# Trypanosoma cruzi Paraflagellar rod component (C4B63_18g1141c)

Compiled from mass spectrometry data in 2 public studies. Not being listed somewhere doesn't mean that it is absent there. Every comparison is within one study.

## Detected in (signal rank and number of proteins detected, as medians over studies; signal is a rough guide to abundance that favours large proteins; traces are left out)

trypomastigotes [#71 of 2300 (1 study)]
cultured cells (Trypanosoma cruzi with Rattus norvegicus) [#890 of 3100 (1 study)]
cultured cells [#1400 of 3200 (1 study)]

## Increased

metacyclic trypomastigotes vs epimastigotes [Trypanosoma cruzi Sylvio X10 metacyclic trypomastigotes purified from culture vs Trypanosoma cruzi Sylvio X10 epimastigotes from axenic culture]: 3.6x (n=4)
cell-derived trypomastigotes vs epimastigotes [Trypanosoma cruzi Sylvio X10 cell culture-derived trypomastigotes from infected H9-C2 cardiomyocyte cultures vs Trypanosoma cruzi Sylvio X10 epimastigotes from axenic culture]: 2.7x (n=4)